## Homo sapiens RGPD2, RANBP2-like and GRIP domain-containing protein 2 [P0DJD1]

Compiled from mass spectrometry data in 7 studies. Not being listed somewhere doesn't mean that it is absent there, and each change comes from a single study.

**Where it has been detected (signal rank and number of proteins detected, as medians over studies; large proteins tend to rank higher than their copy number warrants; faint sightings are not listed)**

- B-ALL cells — no. 870 of 1800 (1 study)
- OCI cells — no. 1500 of 2900 (1 study)
- T-ALL cells — no. 2700 of 7500 (1 study)
- sperm — no. 3800 of 6300 (2 studies, 2400 to 5100)
- mesenchymal stem cells — no. 4500 of 6800 (1 study)

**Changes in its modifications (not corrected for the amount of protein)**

- S1268 phosphorylation (P0DJD1): additional 10% serum (10 min) vs untreated [human SU-DHL-4 cells]: 16x higher (n=4)